Secreted proteins of wild-type Vibrio coralliilyticus OCN014 in marine LB culture (1 to 325 of 1302)

Vibrio coralliilyticus OCN014 is a coral-pathogenic strain of this marine bacterium. Wild-type cells were cultured for five hours at 28 °C in LB containing 3% NaCl. The proteins in the filtered medium were precipitated and identified by label-free mass spectrometry. The strain has two type VI secretion systems, one antibacterial and one aimed at eukaryotic cells.

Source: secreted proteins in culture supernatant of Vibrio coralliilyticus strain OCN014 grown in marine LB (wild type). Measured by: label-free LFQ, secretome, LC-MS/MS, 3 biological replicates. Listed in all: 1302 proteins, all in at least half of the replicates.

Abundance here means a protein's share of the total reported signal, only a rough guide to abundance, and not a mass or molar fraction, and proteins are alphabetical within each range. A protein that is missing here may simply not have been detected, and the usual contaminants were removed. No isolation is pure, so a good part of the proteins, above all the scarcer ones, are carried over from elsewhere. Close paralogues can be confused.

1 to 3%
WP_006958354.1, 50S ribosomal protein L9
WP_006959097.1, alanine dehydrogenase
WP_006959526.1, flagellin
WP_006960450.1, cold-shock protein
WP_006961152.1, Hcp family type VI secretion system effector
WP_006962090.1, type VI secretion system tube protein Hcp
WP_006962979.1, superoxide dismutase
WP_006963252.1, arginine deiminase
WP_019274128.1, peroxiredoxin C
WP_038509741.1, porin
WP_038510789.1, hypothetical protein
WP_038513939.1, chaperonin GroEL
WP_040121369.1, M4 family metallopeptidase
WP_040121920.1, M4 family metallopeptidase

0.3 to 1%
rpsM, Small ribosomal subunit protein uS13
WP_004410407.1, DNA-directed RNA polymerase subunit alpha
WP_004745876.1, 30S ribosomal protein S19
WP_004747103.1, 30S ribosomal protein S6
WP_004747601.1, 50S ribosomal protein L11
WP_006881309.1, succinate--CoA ligase subunit alpha
WP_006957063.1, 30S ribosomal protein S7
WP_006957113.1, 50S ribosomal protein L7/L12
WP_006957232.1, glutamate--ammonia ligase
WP_006957348.1, hypothetical protein
WP_006957372.1, cysteine synthase A
WP_006957413.1, flagellar biosynthesis anti-sigma factor FlgM
WP_006957911.1, translation elongation factor Ts
WP_006958123.1, dihydrolipoyl dehydrogenase
WP_006958143.1, 50S ribosomal protein L19
WP_006959030.1, hypothetical protein
WP_006959116.1, ABC transporter substrate-binding protein
WP_006959527.1, flagellin
WP_006959569.1, ADP-forming succinate--CoA ligase subunit beta
WP_006960642.1, maltose/maltodextrin ABC transporter substrate-binding protein MalE
WP_006960855.1, alpha-xenorhabdolysin family binary toxin subunit A
WP_006961625.1, hypothetical protein
WP_006963140.1, TAXI family TRAP transporter solute-binding subunit
WP_006963206.1, 50S ribosomal protein L15
WP_006963217.1, 50S ribosomal protein L2
WP_006963254.1, ornithine carbamoyltransferase
WP_019274188.1, molecular chaperone DnaK
WP_019274196.1, malate dehydrogenase
WP_019274389.1, glycine C-acetyltransferase
WP_019277808.1, hypothetical protein
WP_021458639.1, flagellin
WP_038163683.1, polyribonucleotide nucleotidyltransferase
WP_038509321.1, elongation factor Tu
WP_038509326.1, 50S ribosomal protein L1
WP_038509662.1, pyruvate dehydrogenase (acetyl-transferring), homodimeric type
WP_038509664.1, pyruvate dehydrogenase complex dihydrolipoyllysine-residue acetyltransferase
WP_038510024.1, PTS glucose transporter subunit IIA
WP_038510064.1, outer membrane beta-barrel protein
WP_038510101.1, flagellar hook protein FlgE
WP_038510104.1, flagellin
WP_038510472.1, NADP-dependent isocitrate dehydrogenase
WP_038511563.1, hypothetical protein
WP_038511578.1, DUF3466 family protein
WP_038512558.1, lipoprotein
WP_038512589.1, M28 family metallopeptidase
WP_038512592.1, serine protease
WP_038512644.1, hydrogenase expression protein
WP_038513557.1, glycerophosphodiester phosphodiesterase
WP_038513642.1, RidA family protein
WP_038513879.1, protein-export chaperone SecB
WP_040121206.1, tandem large repeat
WP_040121305.1, trypsin-like serine protease
WP_040121609.1, fused PTS fructose transporter subunit IIA/HPr protein
WP_040121688.1, acetyl-CoA C-acetyltransferase
WP_040121702.1, type VI secretion system tip protein VgrG
WP_040121919.1, M28 family metallopeptidase
WP_080749133.1, BspA family leucine-rich repeat surface protein
WP_235284733.1, hypothetical protein
WP_235284735.1, S8 family serine peptidase

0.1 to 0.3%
rplQ, Large ribosomal subunit protein bL17
UPI0005126C3D
UPI0005129353
WP_004406112.1, acyl carrier protein
WP_004414742.1, HU family DNA-binding protein
WP_004743352.1, bifunctional 3-hydroxydecanoyl-ACP dehydratase/trans-2-decenoyl-ACP isomerase
WP_005438039.1, 30S ribosomal protein S16
WP_006957088.1, S-ribosylhomocysteine lyase
WP_006957111.1, DNA-directed RNA polymerase subunit beta
WP_006957112.1, DNA-directed RNA polymerase subunit beta
WP_006957194.1, Fe-S biogenesis protein NfuA
WP_006957371.1, HPr family phosphocarrier protein
WP_006957426.1, flagellar hook-associated protein FlgK
WP_006957427.1, flagellar hook-associated protein FlgL
WP_006957443.1, F0F1 ATP synthase subunit beta
WP_006957464.1, amino acid ABC transporter substrate-binding protein
WP_006957592.1, ketol-acid reductoisomerase
WP_006957608.1, ABC transporter substrate-binding protein
WP_006957645.1, thioredoxin TrxA
WP_006957880.1, D-sedoheptulose 7-phosphate isomerase
WP_006957919.1, 6,7-dimethyl-8-ribityllumazine synthase
WP_006957928.1, oxytetracycline resistance phosphoribosyltransferase domain-containing protein Tet(34)
WP_006958058.1, lysine--tRNA ligase
WP_006958072.1, transcription elongation factor GreA
WP_006958217.1, glutamine--fructose-6-phosphate transaminase (isomerizing)
WP_006958224.1, oxidative stress defense protein
WP_006958234.1, class II fructose-bisphosphate aldolase
WP_006958299.1, single-stranded DNA-binding protein
WP_006958887.1, fumarate hydratase
WP_006958945.1, outer membrane beta-barrel protein
WP_006959035.1, hypothetical protein
WP_006959043.1, ABC transporter substrate-binding protein
WP_006959073.1, penicillin-binding protein activator LpoB
WP_006959284.1, beta-ketoacyl-ACP synthase II
WP_006959338.1, 30S ribosomal protein S1
WP_006959350.1, ATP-dependent Clp endopeptidase proteolytic subunit ClpP
WP_006959351.1, trigger factor
WP_006959524.1, flagellar filament capping protein FliD
WP_006959525.1, flagellar protein FlaG
WP_006959571.1, 2-oxoglutarate dehydrogenase complex dihydrolipoyllysine-residue succinyltransferase
WP_006959582.1, citrate synthase
WP_006959590.1, flavodoxin FldA
WP_006959592.1, ferric iron uptake transcriptional regulator FcrX
WP_006959688.1, IMP dehydrogenase
WP_006959823.1, nucleoside-diphosphate kinase
WP_006959824.1, aminopeptidase PepB
WP_006959833.1, inositol-1-monophosphatase
WP_006960378.1, phosphoenolpyruvate synthase
WP_006961111.1, phasin family protein
WP_006961143.1, type VI secretion system contractile sheath large subunit
WP_006961144.1, type VI secretion system contractile sheath small subunit
WP_006961445.1, glycine cleavage system protein GcvH
WP_006962089.1, type VI secretion system contractile sheath small subunit
WP_006962204.1, leukocidin family pore-forming toxin
WP_006962287.1, extracellular solute-binding protein
WP_006962705.1, phenylalanine--tRNA ligase subunit alpha
WP_006962781.1, H-NS family nucleoid-associated regulatory protein
WP_006962924.1, peptidylprolyl isomerase
WP_006962931.1, type I glyceraldehyde-3-phosphate dehydrogenase
WP_006963083.1, 4-hydroxy-tetrahydrodipicolinate synthase
WP_006963186.1, hypothetical protein
WP_006963204.1, 30S ribosomal protein S4
WP_006963249.1, aspartate ammonia-lyase
WP_006963283.1, DNA-binding protein HU-alpha
WP_019273968.1, F0F1 ATP synthase subunit alpha
WP_019274079.1, elongation factor G
WP_019274466.1, transcription termination factor NusA
WP_019274571.1, hypothetical protein
WP_019274764.1, flagellar hook assembly protein FlgD
WP_019275016.1, elongation factor G
WP_019276443.1, ribosome recycling factor
WP_019276906.1, iron-sulfur cluster insertion protein ErpA
WP_019277079.1, manganese-dependent inorganic pyrophosphatase
WP_019277132.1, bifunctional UDP-sugar hydrolase/5-nucleotidase UshA
WP_021455055.1, hypothetical protein
WP_021457472.1, hypothetical protein
WP_021458016.1, elongation factor P
WP_021458028.1, glycerol kinase GlpK
WP_038156112.1, aspartate-semialdehyde dehydrogenase
WP_038157203.1, DUF2057 family protein
WP_038161057.1, outer membrane protein transport protein
WP_038164301.1, carbamate kinase
WP_038509337.1, 2,3-bisphosphoglycerate-independent phosphoglycerate mutase
WP_038509460.1, polymer-forming cytoskeletal protein
WP_038509538.1, transketolase
WP_038509543.1, phosphoglycerate kinase
WP_038509684.1, bifunctional aconitate hydratase 2/2-methylisocitrate dehydratase
WP_038509693.1, Fe(3+) ABC transporter substrate-binding protein
WP_038509772.1, translation initiation factor IF-2
WP_038509790.1, outer membrane channel protein TolC
WP_038509909.1, aminoacyl-histidine dipeptidase
WP_038509986.1, alpha,alpha-phosphotrehalase
WP_038510009.1, leucine--tRNA ligase
WP_038510060.1, adenylate kinase
WP_038510078.1, glutamate--tRNA ligase
WP_038510578.1, trans-2-enoyl-CoA reductase family protein
WP_038510711.1, YciI family protein
WP_038510743.1, phenylalanine--tRNA ligase subunit beta
WP_038510832.1, outer membrane beta-barrel protein
WP_038511103.1, DNA topoisomerase (ATP-hydrolyzing) subunit A
WP_038511180.1, MipA/OmpV family protein
WP_038511497.1, hypothetical protein
WP_038511588.1, NAD-glutamate dehydrogenase
WP_038511591.1, aminopeptidase N
WP_038511678.1, type VI secretion system contractile sheath large subunit
WP_038512033.1, DUF2058 domain-containing protein
WP_038512703.1, o-succinylbenzoate synthase
WP_038512779.1, ACP S-malonyltransferase
WP_038512782.1, ketoacyl-ACP synthase III
WP_038512971.1, arginine--tRNA ligase
WP_038513025.1, flagellar hook-length control protein FliK
WP_038513123.1, phosphoglucomutase (alpha-D-glucose-1,6-bisphosphate-dependent)
WP_038513189.1, S8 family serine peptidase
WP_038513204.1, glutamine-hydrolyzing GMP synthase
WP_038513437.1, isoleucine--tRNA ligase
WP_038513546.1, FAD-dependent 2-octaprenylphenol hydroxylase
WP_038513619.1, leucyl aminopeptidase
WP_038513734.1, 2,3-cyclic-nucleotide 2-phosphodiesterase
WP_038513788.1, DUF1338 domain-containing protein
WP_038513793.1, aspartate aminotransferase family protein
WP_038513819.1, ExeM/NucH family extracellular endonuclease
WP_038513849.1, acetate--CoA ligase
WP_038513864.1, phosphoribosylamine--glycine ligase
WP_038514135.1, phosphoenolpyruvate carboxykinase (ATP)
WP_038514141.1, translational GTPase TypA
WP_038514303.1, aminopeptidase P family protein
WP_038514474.1, Cof-type HAD-IIB family hydrolase
WP_040121333.1, M20/M25/M40 family metallo-hydrolase
WP_040121444.1, carbonic anhydrase family protein
WP_040121557.1, hypothetical protein
WP_040121580.1, transaldolase
WP_040121660.1, isopenicillin N synthase family oxygenase
WP_040121707.1, hypothetical protein
WP_040121763.1, 6-phosphogluconolactonase
WP_040121764.1, decarboxylating NADP(+)-dependent phosphogluconate dehydrogenase
WP_040121787.1, endonuclease
WP_040121817.1, alpha-amylase family protein
WP_040121886.1, glycine cleavage system aminomethyltransferase GcvT
WP_040121887.1, aminomethyl-transferring glycine dehydrogenase
WP_040122037.1, nuclear transport factor 2 family protein
WP_040122119.1, hypothetical protein
WP_040122281.1, copper chaperone PCu(A)C
WP_040122348.1, aspartate/tyrosine/aromatic aminotransferase
WP_052131750.1, tandem large repeat
WP_144397592.1, hypothetical protein

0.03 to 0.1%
UPI0005127E80
WP_004412993.1, Fe-S cluster assembly scaffold IscU
WP_004745495.1, transcription termination factor Rho
WP_005476295.1, uroporphyrinogen decarboxylase
WP_006957110.1, Rsd/AlgQ family anti-sigma factor
WP_006957352.1, DUF493 family protein YbeD
WP_006957417.1, flagellar basal body rod protein FlgB
WP_006957480.1, glycine--tRNA ligase subunit alpha
WP_006957502.1, thiol:disulfide interchange protein DsbA/DsbL
WP_006957580.1, c-type cytochrome
WP_006957822.1, transcriptional regulator LeuO
WP_006957902.1, 3-hydroxyacyl-ACP dehydratase FabZ
WP_006957910.1, UMP kinase
WP_006957920.1, bifunctional 3,4-dihydroxy-2-butanone-4-phosphate synthase/GTP cyclohydrolase II
WP_006957969.1, phosphopentomutase
WP_006957983.1, autonomous glycyl radical cofactor GrcA
WP_006958092.1, ABC transporter substrate-binding protein
WP_006958120.1, carbonate dehydratase
WP_006958910.1, hypothetical protein
WP_006959039.1, GrxA family glutaredoxin
WP_006959074.1, YcfL family protein
WP_006959094.1, leucine-responsive transcriptional regulator Lrp
WP_006959389.1, YbaB/EbfC family nucleoid-associated protein
WP_006959436.1, chemotaxis protein CheW
WP_006959826.1, ISC system 2Fe-2S type ferredoxin
WP_006960006.1, YopT-type cysteine protease domain-containing protein
WP_006960227.1, purine-nucleoside phosphorylase
WP_006961113.1, SDR family oxidoreductase
WP_006962123.1, amino acid ABC transporter substrate-binding protein
WP_006962487.1, ribonucleotide-diphosphate reductase subunit beta
WP_006962841.1, peptidoglycan-associated lipoprotein Pal
WP_006962978.1, Grx4 family monothiol glutaredoxin
WP_006963218.1, 50S ribosomal protein L4
WP_006963219.1, 50S ribosomal protein L3
WP_006963238.1, arginine N-succinyltransferase
WP_006963350.1, co-chaperone GroES
WP_006963373.1, cyclase family protein
WP_019273965.1, transporter substrate-binding domain-containing protein
WP_019274601.1, conjugal transfer protein TraF
WP_019275252.1, lytic murein transglycosylase
WP_019275317.1, hypothetical protein
WP_019275328.1, cysteine--tRNA ligase
WP_019276812.1, acetyl-CoA carboxylase biotin carboxylase subunit
WP_019276936.1, YajQ family cyclic di-GMP-binding protein
WP_021455204.1, adenylosuccinate synthase
WP_021455271.1, S8 family peptidase
WP_021456083.1, class 1 fructose-bisphosphatase
WP_021456738.1, glucose-6-phosphate dehydrogenase
WP_021457131.1, YceI family protein
WP_021457668.1, L-threonine 3-dehydrogenase
WP_021458497.1, ribose-5-phosphate isomerase RpiA
WP_029236143.1, asparagine--tRNA ligase
WP_029236186.1, OmpH family outer membrane protein
WP_038509286.1, 3-dehydroquinate synthase
WP_038509314.1, triose-phosphate isomerase
WP_038509380.1, glucose-6-phosphate isomerase
WP_038509585.1, 4-hydroxythreonine-4-phosphate dehydrogenase PdxA
WP_038509588.1, peptidylprolyl isomerase SurA
WP_038509854.1, deoxyribose-phosphate aldolase
WP_038509876.1, peptidylprolyl isomerase
WP_038509964.1, hydroxyacylglutathione hydrolase
WP_038509976.1, proline--tRNA ligase
WP_038510027.1, phosphoenolpyruvate-protein phosphotransferase PtsI
WP_038510270.1, uridine phosphorylase
WP_038510284.1, methionine--tRNA ligase
WP_038510427.1, glucose-1-phosphate adenylyltransferase
WP_038510639.1, adenylosuccinate lyase
WP_038510863.1, acetylneuraminate cytidylyltransferase
WP_038510911.1, hypothetical protein
WP_038511487.1, FAD-binding protein
WP_038511571.1, Lon protease family protein
WP_038511953.1, urocanate hydratase
WP_038512473.1, hypothetical protein
WP_038512622.1, hypothetical protein
WP_038513132.1, glutamine--tRNA ligase
WP_038513147.1, tellurite resistance TerB family protein
WP_038513167.1, nucleotide exchange factor GrpE
WP_038513203.1, chitinase
WP_038513396.1, ribosome-associated translation inhibitor RaiA
WP_038513861.1, bifunctional phosphoribosylaminoimidazolecarboxamide formyltransferase/IMP cyclohydrolase
WP_038513989.1, pseudaminic acid synthase
WP_038513994.1, aminotransferase class III-fold pyridoxal phosphate-dependent enzyme
WP_038514107.1, Tex family protein
WP_038514319.1, aerolysin family beta-barrel pore-forming toxin
WP_038514344.1, porphobilinogen synthase
WP_038514379.1, glutathione-disulfide reductase
WP_038514786.1, SGNH/GDSL hydrolase family protein
WP_038514919.1, phosphoenolpyruvate carboxylase
WP_040121287.1, retention module-containing protein
WP_040121297.1, hypothetical protein
WP_040121304.1, hemolysin
WP_040121357.1, DsbA family protein
WP_040121384.1, ribose ABC transporter substrate-binding protein RbsB
WP_040121443.1, BspA family leucine-rich repeat surface protein
WP_040121484.1, M14-type cytosolic carboxypeptidase
WP_040121579.1, transketolase
WP_040121605.1, iron-containing alcohol dehydrogenase
WP_040121647.1, periplasmic nitrate reductase subunit alpha
WP_040121658.1, ABC-ATPase domain-containing protein
WP_040121705.1, OmpA family protein
WP_040121724.1, insulinase family protein
WP_040121775.1, threonine--tRNA ligase
WP_040121909.1, outer membrane protein OmpW
WP_040122118.1, DUF4150 domain-containing protein
WP_040122229.1, RidA family protein
WP_235284657.1, hypothetical protein
WP_235284669.1, hypothetical protein

A porin, two Hcp tube proteins and M4 metallopeptidases lead the list, followed by flagellins, a VgrG tip protein and serine proteases. Cytoplasmic proteins such as GroEL, DnaK, ribosomal proteins and RNA polymerase alpha are also present, a sign that the supernatant contains some material from lysed cells. Values are shares of the total protein signal, not absolute amounts.